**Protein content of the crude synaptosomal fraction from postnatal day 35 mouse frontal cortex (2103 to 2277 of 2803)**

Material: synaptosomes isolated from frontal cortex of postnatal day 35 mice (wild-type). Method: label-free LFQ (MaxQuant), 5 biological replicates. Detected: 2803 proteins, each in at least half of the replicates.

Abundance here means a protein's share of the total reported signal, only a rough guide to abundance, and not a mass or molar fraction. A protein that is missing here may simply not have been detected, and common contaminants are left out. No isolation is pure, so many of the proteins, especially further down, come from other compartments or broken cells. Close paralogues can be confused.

Slk (STE20-like serine/threonine-protein kinase) [O54988]: 36 ppm, usual location: cytoplasm; Oxsr1 (Serine/threonine-protein kinase OSR1) [Q6P9R2]: 36 ppm, seen in 4 of 5, usual location: cytoplasm; Ppp1r12a (Protein phosphatase 1 regulatory subunit 12A) [Q9DBR7]: 36 ppm, usual location: cytoplasm and cytoskeleton; Zdhhc5 (Palmitoyltransferase ZDHHC5) [Q8VDZ4]: 36 ppm, usual location: cell membrane; Bcap31 (B-cell receptor-associated protein 31) [Q61335]: 36 ppm, usual location: endoplasmic reticulum; Ccdc136 (Coiled-coil domain-containing protein 136) [Q3TVA9]: 36 ppm, seen in 3 of 5, usual location: cytoplasmic vesicle and secretory vesicle; Bckdhb (2-oxoisovalerate dehydrogenase subunit beta, mitochondrial) [Q6P3A8]: 36 ppm, usual location: mitochondrion; Hook3 (Protein Hook homolog 3) [Q8BUK6]: 36 ppm, usual location: cytoplasm and cytoskeleton; Pitpnb (Phosphatidylinositol transfer protein beta isoform) [P53811]: 36 ppm, seen in 4 of 5, usual location: Golgi and endoplasmic reticulum; Chmp5 (Charged multivesicular body protein 5) [Q9D7S9]: 36 ppm, seen in 3 of 5, usual location: cytoplasm and cytosol; Rabggta (Geranylgeranyl transferase type-2 subunit alpha) [Q9JHK4]: 35 ppm; Tmem132a (Transmembrane protein 132A) [Q922P8]: 35 ppm, usual location: Golgi and endoplasmic reticulum; Gripap1 (GRIP1-associated protein 1) [Q8VD04]: 35 ppm, usual location: early endosome membrane and recycling endosome membrane.
Apc (Adenomatous polyposis coli protein) [Q61315]: 35 ppm, usual location: cell junction and adherens junction; Surf4 (Surfeit locus protein 4) [Q64310]: 35 ppm, usual location: endoplasmic reticulum and Golgi; Cul1 (Cullin-1) [Q9WTX6]: 35 ppm; Mtmr1 (Phosphatidylinositol-3-phosphate phosphatase MTMR1) [Q9Z2C4]: 35 ppm, usual location: cell membrane and cytoplasm; Hpcal1 (Hippocalcin-like protein 1) [P62748]: 35 ppm, usual location: membrane; Mcat (Malonyl-CoA-acyl carrier protein transacylase, mitochondrial) [Q8R3F5]: 35 ppm, usual location: mitochondrion; Dgki (Diacylglycerol kinase iota) [D3YWQ0]: 35 ppm, usual location: cell projection and axon; Lars1 (Leucine--tRNA ligase, cytoplasmic) [Q8BMJ2]: 35 ppm, usual location: cytoplasm; Slc22a23 (Solute carrier family 22 member 23) [Q3UHH2]: 35 ppm, seen in 3 of 5, usual location: membrane; Fnbp1l (Formin-binding protein 1-like) [Q8K012]: 35 ppm, seen in 4 of 5, usual location: cytoplasm and cytoskeleton; Camsap1 (Calmodulin-regulated spectrin-associated protein 1) [A2AHC3]: 35 ppm, usual location: cytoplasm and cytoskeleton; Wdr45b (WD repeat domain phosphoinositide-interacting protein 3) [Q9CR39]: 35 ppm, usual location: preautophagosomal structure and lysosome; Stt3a (Dolichyl-diphosphooligosaccharide--protein glycosyltransferase subunit STT3A) [P46978]: 35 ppm, usual location: endoplasmic reticulum.
Rab24 (Ras-related protein Rab-24) [P35290]: 35 ppm, usual location: cytoplasm and cytosol; Pdp1 ([Pyruvate dehydrogenase [acetyl-transferring]]-phosphatase 1, mitochondrial) [Q3UV70]: 34 ppm, usual location: mitochondrion; Atp9a (Probable phospholipid-transporting ATPase IIA) [O70228]: 34 ppm, usual location: early endosome membrane and recycling endosome membrane; Fdxr (NADPH:adrenodoxin oxidoreductase, mitochondrial) [Q61578]: 34 ppm, usual location: mitochondrion; Tmed4 (Transmembrane emp24 domain-containing protein 4) [Q8R1V4]: 34 ppm, usual location: endoplasmic reticulum; Cacna1a (Voltage-dependent P/Q-type calcium channel subunit alpha-1A) [P97445]: 34 ppm, usual location: cell membrane; Atg5 (Autophagy protein 5) [Q99J83]: 34 ppm, seen in 4 of 5, usual location: cytoplasm and preautophagosomal structure membrane; Mtmr2 (Phosphatidylinositol-3,5-bisphosphate 3-phosphatase MTMR2) [Q9Z2D1]: 34 ppm, usual location: cytoplasm and early endosome membrane; Hdhd3 (Haloacid dehalogenase-like hydrolase domain-containing protein 3) [Q9CYW4]: 34 ppm, seen in 4 of 5; Vps11 (Vacuolar protein sorting-associated protein 11 homolog) [Q91W86]: 34 ppm, usual location: late endosome membrane and lysosome; Sema4a (Semaphorin-4A) [Q62178]: 34 ppm, usual location: cell membrane; L2hgdh (L-2-hydroxyglutarate dehydrogenase, mitochondrial) [Q91YP0]: 34 ppm, usual location: mitochondrion; Pisd (Phosphatidylserine decarboxylase proenzyme, mitochondrial) [Q8BSF4]: 34 ppm, seen in 4 of 5, usual location: mitochondrion and cytoplasm.
Gucy1a2 (Guanylate cyclase soluble subunit alpha-2) [F8VQK3]: 34 ppm; Traf3 (TNF receptor-associated factor 3) [Q60803]: 34 ppm, usual location: cytoplasm and endosome; Ppm1b (Protein phosphatase 1B) [P36993]: 34 ppm, usual location: cytoplasm and cytosol; Wdr44 (WD repeat-containing protein 44) [Q6NVE8]: 34 ppm, usual location: cytoplasm and cytosol; Ptprn2 (Receptor-type tyrosine-protein phosphatase N2) [P80560]: 34 ppm, usual location: cytoplasmic vesicle and secretory vesicle membrane; Mboat7 (Membrane-bound acylglycerophosphatidylinositol O-acyltransferase MBOAT7) [Q8CHK3]: 34 ppm, seen in 4 of 5, usual location: endoplasmic reticulum; Akr1e2 (1,5-anhydro-D-fructose reductase) [Q9DCT1]: 34 ppm, seen in 4 of 5, usual location: cytoplasm; Rdx (Radixin) [P26043]: 34 ppm, usual location: cell membrane and cytoplasm; Kcnip4/Kcnip1 (Kv channel-interacting protein 4) [Q6PHZ8]: 34 ppm, seen in 3 of 5, usual location: cell membrane and cytoplasm; Isoc1 (Isochorismatase domain-containing protein 1) [Q91V64]: 34 ppm; Edf1 (Endothelial differentiation-related factor 1) [Q9JMG1]: 34 ppm, seen in 4 of 5, usual location: cytoplasm and nucleus; Dagla (Diacylglycerol lipase-alpha) [Q6WQJ1]: 34 ppm, usual location: cell membrane and cell projection; Grpel1 (GrpE protein homolog 1, mitochondrial) [Q99LP6]: 34 ppm, usual location: mitochondrion.
Ptp4a2 (Protein tyrosine phosphatase type IVA 2) [O70274]: 34 ppm, usual location: cell membrane and early endosome; Mblac2 (Acyl-coenzyme A thioesterase MBLAC2) [Q8BL86]: 34 ppm, usual location: endoplasmic reticulum and cell membrane; Tpbg (Trophoblast glycoprotein) [Q9Z0L0]: 34 ppm, usual location: cell membrane; Fam171b (Protein FAM171B) [Q14CH0]: 33 ppm, seen in 4 of 5, usual location: cytoplasmic granule and membrane; Adpgk (ADP-dependent glucokinase) [Q8VDL4]: 33 ppm, usual location: secreted; Dhodh (Dihydroorotate dehydrogenase (quinone), mitochondrial) [O35435]: 33 ppm, usual location: mitochondrion; Taok2 (Serine/threonine-protein kinase TAO2) [Q6ZQ29]: 33 ppm, seen in 4 of 5, usual location: cytoplasmic vesicle membrane and cytoplasm; Grk2 (Beta-adrenergic receptor kinase 1) [Q99MK8]: 33 ppm, usual location: cytoplasm and cell membrane; Gfer (FAD-linked sulfhydryl oxidase ALR) [P56213]: 33 ppm, seen in 4 of 5, usual location: mitochondrion; Cnr1 (Cannabinoid receptor 1) [P47746]: 33 ppm, seen in 3 of 5, usual location: cell membrane and mitochondrion; Ttc5 (Tetratricopeptide repeat protein 5) [Q99LG4]: 33 ppm, seen in 3 of 5, usual location: nucleus and cytoplasm; Fam81a (Protein FAM81A) [Q3UXZ6]: 33 ppm, seen in 4 of 5, usual location: postsynaptic density and cytoplasm; Nlgn4l (Neuroligin 4-like) [B0F2B4]: 33 ppm, usual location: cell membrane and postsynaptic cell membrane.
Psd3 (PH and SEC7 domain-containing protein 3) [Q2PFD7]: 33 ppm, usual location: cell membrane and cell projection; Scarb2 (Lysosome membrane protein 2) [O35114]: 33 ppm, seen in 4 of 5, usual location: lysosome; Psd (PH and SEC7 domain-containing protein 1) [Q5DTT2]: 33 ppm, usual location: cell membrane and cell projection; C2cd4c (C2 calcium-dependent domain-containing protein 4C) [Q5HZI2]: 33 ppm; Ppp6r3 (Serine/threonine-protein phosphatase 6 regulatory subunit 3) [Q922D4]: 33 ppm, usual location: cytoplasm and nucleus; Sf1 (Splicing factor 1) [Q64213]: 33 ppm, usual location: nucleus; Wdfy3 (WD repeat and FYVE domain-containing protein 3) [Q6VNB8]: 33 ppm, usual location: nucleus and cytoplasm; Pak2 (Serine/threonine-protein kinase PAK 2) [Q8CIN4]: 33 ppm, usual location: cytoplasm and nucleus; Slc35a4 [A0A087WQH8]: 33 ppm; Nit1 (Deaminated glutathione amidase) [Q8VDK1]: 33 ppm, seen in 4 of 5, usual location: mitochondrion and cytoplasm; Rab9b (Ras-related protein Rab-9B) [Q8BHH2]: 33 ppm, usual location: cell membrane and cytoplasmic vesicle; Timmdc1 (Complex I assembly factor TIMMDC1, mitochondrial) [Q8BUY5]: 33 ppm, seen in 4 of 5, usual location: mitochondrion; Gart (Trifunctional purine biosynthetic protein adenosine-3) [Q64737]: 33 ppm.
Rnf14 (E3 ubiquitin-protein ligase RNF14) [Q9JI90]: 33 ppm, usual location: cytoplasm and nucleus; Hnrnpul2 (Heterogeneous nuclear ribonucleoprotein U-like protein 2) [Q00PI9]: 32 ppm, usual location: nucleus; Nsdhl (Sterol-4-alpha-carboxylate 3-dehydrogenase, decarboxylating) [Q9R1J0]: 32 ppm, usual location: endoplasmic reticulum and lipid droplet; Snrpa (U1 small nuclear ribonucleoprotein A) [Q62189]: 32 ppm, seen in 4 of 5, usual location: nucleus; Cryzl1 (Quinone oxidoreductase-like protein 1) [Q921W4]: 32 ppm, usual location: early endosome; Atat1 (Alpha-tubulin N-acetyltransferase 1) [Q8K341]: 32 ppm, usual location: cytoplasm and membrane; Rnf214 (RING finger protein 214) [Q8BFU3]: 32 ppm; Oga (Protein O-GlcNAcase) [Q9EQQ9]: 32 ppm, usual location: cytoplasm and nucleus; Tbrg4 (FAST kinase domain-containing protein 4) [Q91YM4]: 32 ppm, seen in 4 of 5, usual location: mitochondrion; Pcdh10 (OL-protocadherin isoform) [Q925I8]: 32 ppm; Golm2 (Protein GOLM2) [Q6P2L7]: 32 ppm, usual location: membrane; Fam234b (Protein FAM234B) [Q8BYI8]: 32 ppm, usual location: membrane and Golgi; Kif5a (Kinesin heavy chain isoform 5A) [P33175]: 32 ppm, seen in 4 of 5, usual location: cytoplasm and perinuclear region.
Rab9a (Ras-related protein Rab-9A) [Q9R0M6]: 32 ppm, usual location: cell membrane and endoplasmic reticulum; Anxa2 (Annexin A2) [P07356]: 32 ppm, usual location: secreted and extracellular space; Spata2l (Spermatogenesis-associated protein 2-like protein) [Q8BNN1]: 32 ppm; Rp2 (Protein XRP2) [Q9EPK2]: 32 ppm, seen in 4 of 5, usual location: cell membrane and cell projection; Dtna (Dystrobrevin alpha) [Q9D2N4]: 32 ppm, seen in 4 of 5, usual location: cytoplasm and synapse; Mrpl39 (Large ribosomal subunit protein mL39) [Q9JKF7]: 32 ppm, seen in 4 of 5, usual location: mitochondrion; Limch1 (LIM and calponin homology domains-containing protein 1) [Q3UH68]: 32 ppm, seen in 4 of 5, usual location: cytoplasm and cytoskeleton; Eif3h (Eukaryotic translation initiation factor 3 subunit H) [Q91WK2]: 32 ppm, usual location: cytoplasm; Lmo7 (LIM domain only 7) [E9PYF4]: 32 ppm; Ppp2r5c (Serine/threonine-protein phosphatase 2A 56 kDa regulatory subunit gamma isoform) [Q60996]: 32 ppm, usual location: nucleus and chromosome; Plxnb2 (Plexin-B2) [B2RXS4]: 31 ppm, usual location: cell membrane; Akap12 (A-kinase anchor protein 12) [Q9WTQ5]: 31 ppm, usual location: cytoplasm and cytoskeleton; Mrpl1 (Large ribosomal subunit protein uL1m) [Q99N96]: 31 ppm, seen in 4 of 5, usual location: mitochondrion.
Jph3 (Junctophilin-3) [Q9ET77]: 31 ppm, seen in 4 of 5, usual location: cell membrane and endoplasmic reticulum; Neo1 (Neogenin) [P97798]: 31 ppm, usual location: cell membrane; Ildr2 (Immunoglobulin-like domain-containing receptor 2) [B5TVM2]: 31 ppm, seen in 3 of 5, usual location: endoplasmic reticulum and cell junction; Fam177a1 (Protein FAM177A1) [Q8BR63]: 31 ppm, seen in 4 of 5; Pspc1 (Paraspeckle component 1) [Q8R326]: 31 ppm, usual location: nucleus and nucleolus; Rwdd1 (RWD domain-containing protein 1) [Q9CQK7]: 31 ppm; Stim2 (Stromal interaction molecule 2) [P83093]: 31 ppm, usual location: endoplasmic reticulum; Khdrbs1 (KH domain-containing, RNA-binding, signal transduction-associated protein 1) [Q60749]: 31 ppm, usual location: nucleus and cytoplasm; Nav1 (Neuron navigator 1) [Q8CH77]: 31 ppm, usual location: cytoplasm and cytoskeleton; Crkl (Crk-like protein) [P47941]: 31 ppm; Rab11fip5 (Rab11 family-interacting protein 5) [Q8R361]: 31 ppm, usual location: cytoplasm and recycling endosome membrane; Gprc5b (G-protein coupled receptor family C group 5 member B) [Q923Z0]: 31 ppm, seen in 3 of 5, usual location: cell membrane and cytoplasmic vesicle membrane; Celf4 (CUGBP Elav-like family member 4) [Q7TSY6]: 31 ppm, usual location: nucleus and cytoplasm.
Exoc1 (Exocyst complex component 1) [Q8R3S6]: 31 ppm, usual location: midbody and midbody ring; Dpp10 (Inactive dipeptidyl peptidase 10) [Q6NXK7]: 31 ppm, usual location: cell membrane; Ngly1 (Peptide-N(4)-(N-acetyl-beta-glucosaminyl)asparagine amidase) [Q9JI78]: 30 ppm, seen in 4 of 5, usual location: cytoplasm; Gstz1 (Maleylacetoacetate isomerase) [Q9WVL0]: 30 ppm, seen in 4 of 5, usual location: cytoplasm; Mvk (Mevalonate kinase) [Q9R008]: 30 ppm, seen in 4 of 5, usual location: cytoplasm and peroxisome; Plaa (Phospholipase A-2-activating protein) [P27612]: 30 ppm, usual location: nucleus and cytoplasm; Psmd5 (26S proteasome non-ATPase regulatory subunit 5) [Q8BJY1]: 30 ppm; Gmpr (GMP reductase 1) [Q9DCZ1]: 30 ppm, seen in 4 of 5; Srsf1 (Serine/arginine-rich splicing factor 1) [Q6PDM2]: 30 ppm, usual location: cytoplasm and nucleus; Pde6d (Retinal rod rhodopsin-sensitive cGMP 3',5'-cyclic phosphodiesterase subunit delta) [O55057]: 30 ppm, seen in 3 of 5, usual location: cytoplasm and cytosol; Msra (Mitochondrial peptide methionine sulfoxide reductase) [Q9D6Y7]: 30 ppm, usual location: mitochondrion and cytoplasm; Mrpl37 (Large ribosomal subunit protein mL37) [Q921S7]: 30 ppm, usual location: mitochondrion; Pptc7 (Protein phosphatase PTC7 homolog) [Q6NVE9]: 30 ppm, seen in 4 of 5, usual location: mitochondrion.
Mrps35 (Small ribosomal subunit protein mS35) [Q8BJZ4]: 30 ppm, usual location: mitochondrion; Ufd1 (Ubiquitin recognition factor in ER-associated degradation protein 1) [P70362]: 30 ppm, seen in 4 of 5, usual location: nucleus and cytoplasm; Esyt2 (Extended synaptotagmin-2) [Q3TZZ7]: 30 ppm, seen in 4 of 5, usual location: cell membrane and endoplasmic reticulum; Lgmn (Legumain) [O89017]: 30 ppm, usual location: lysosome; Htt (Huntingtin) [P42859]: 30 ppm, usual location: cytoplasm and nucleus; Atrn (Attractin) [Q9WU60]: 30 ppm, usual location: cell membrane; Tigar (Fructose-2,6-bisphosphatase TIGAR) [Q8BZA9]: 30 ppm, usual location: cytoplasm and nucleus; Gfus (GDP-L-fucose synthase) [P23591]: 30 ppm, seen in 4 of 5; Gnl1 (Guanine nucleotide-binding protein-like 1) [P36916]: 30 ppm; Ppp1r11 (E3 ubiquitin-protein ligase PPP1R11) [Q8K1L5]: 30 ppm, seen in 3 of 5; Fgb (Fibrinogen beta chain) [Q8K0E8]: 30 ppm, usual location: secreted; Uqcc2 (Ubiquinol-cytochrome c reductase complex assembly factor 2) [Q9CQY6]: 30 ppm, seen in 4 of 5, usual location: mitochondrion; Atl3 (Atlastin-3) [Q91YH5]: 30 ppm, seen in 4 of 5, usual location: endoplasmic reticulum.
Tsr2 (Pre-rRNA-processing protein TSR2 homolog) [Q8C8T8]: 29 ppm, seen in 3 of 5; Trappc9 (Trafficking protein particle complex subunit 9) [Q3U0M1]: 29 ppm, usual location: Golgi and endoplasmic reticulum; Arhgap39 (Rho GTPase-activating protein 39) [P59281]: 29 ppm, usual location: nucleus; Nck2 (Cytoplasmic protein NCK2) [O55033]: 29 ppm, seen in 4 of 5, usual location: cytoplasm and endoplasmic reticulum; Itgb1 (Integrin beta-1) [P09055]: 29 ppm, usual location: cell membrane and cell projection; Syt17 (Synaptotagmin-17) [Q920M7]: 29 ppm, seen in 4 of 5, usual location: membrane; Acsf3 (Malonate--CoA ligase ACSF3, mitochondrial) [Q3URE1]: 29 ppm, usual location: mitochondrion; Acss2 (Acetyl-coenzyme A synthetase, cytoplasmic) [Q9QXG4]: 29 ppm, seen in 4 of 5, usual location: cytoplasm and cytosol; Tmem181a (Transmembrane protein 181A) [Q3U3W2]: 29 ppm, seen in 4 of 5; Arhgap23 (Rho GTPase-activating protein 23) [Q69ZH9]: 29 ppm; Dmac2l (ATP synthase subunit s, mitochondrial) [Q9CRA7]: 29 ppm, seen in 4 of 5, usual location: mitochondrion; Cpne2 (Copine-2) [P59108]: 29 ppm, usual location: cytoplasm and nucleus; Camsap2 (Calmodulin-regulated spectrin-associated protein 2) [Q8C1B1]: 29 ppm, seen in 4 of 5, usual location: cytoplasm and cytoskeleton.
Ocrl (Inositol polyphosphate 5-phosphatase OCRL) [Q6NVF0]: 29 ppm, seen in 4 of 5, usual location: cytoplasmic vesicle and phagosome membrane; Pithd1 (PITH domain-containing protein 1) [Q8BWR2]: 29 ppm, seen in 4 of 5, usual location: cytoplasm; Nploc4 (Nuclear protein localization protein 4 homolog) [P60670]: 29 ppm, usual location: cytoplasm and cytosol; Eef1e1 (Eukaryotic translation elongation factor 1 epsilon-1) [Q9D1M4]: 29 ppm, seen in 3 of 5, usual location: cytoplasm and nucleus; Ralb (Ras-related protein Ral-B) [Q9JIW9]: 29 ppm, seen in 4 of 5, usual location: cell membrane and midbody; Spock2 (Testican-2) [Q9ER58]: 29 ppm, usual location: secreted and extracellular space; Pnpla8 (Calcium-independent phospholipase A2-gamma) [Q8K1N1]: 29 ppm, seen in 4 of 5, usual location: endoplasmic reticulum and mitochondrion; Acads (Short-chain specific acyl-CoA dehydrogenase, mitochondrial) [Q07417]: 29 ppm, usual location: mitochondrion; Plgrkt (Plasminogen receptor (KT)) [Q9D3P8]: 29 ppm, seen in 3 of 5, usual location: cell membrane; Ptpn5 (Tyrosine-protein phosphatase non-receptor type 5) [P54830]: 29 ppm, usual location: endoplasmic reticulum and cytoplasm; Abhd10 (Palmitoyl-protein thioesterase ABHD10, mitochondrial) [Q6PE15]: 29 ppm, seen in 4 of 5, usual location: mitochondrion; Sh3kbp1 (SH3 domain-containing kinase-binding protein 1) [Q8R550]: 29 ppm, usual location: cytoplasm and cytoskeleton; Kalrn (Kalirin) [A2CG49]: 28 ppm, usual location: cytoplasm and cytoskeleton.
Stx5 (Syntaxin-5) [Q8K1E0]: 28 ppm, usual location: endoplasmic reticulum and Golgi; Gmppb (Mannose-1-phosphate guanylyltransferase catalytic subunit beta) [Q8BTZ7]: 28 ppm, seen in 4 of 5, usual location: cytoplasm; Gng7 (Guanine nucleotide-binding protein G(I)/G(S)/G(O) subunit gamma-7) [Q61016]: 28 ppm, seen in 3 of 5, usual location: cell membrane; Srp68 (Signal recognition particle subunit SRP68) [Q8BMA6]: 28 ppm, seen in 4 of 5, usual location: cytoplasm and nucleus; Ist1 (IST1 homolog) [Q9CX00]: 28 ppm, seen in 3 of 5, usual location: cytoplasmic vesicle and cytoplasm; Aacs (Acetoacetyl-CoA synthetase) [Q9D2R0]: 28 ppm, seen in 3 of 5, usual location: cytoplasm and cytosol.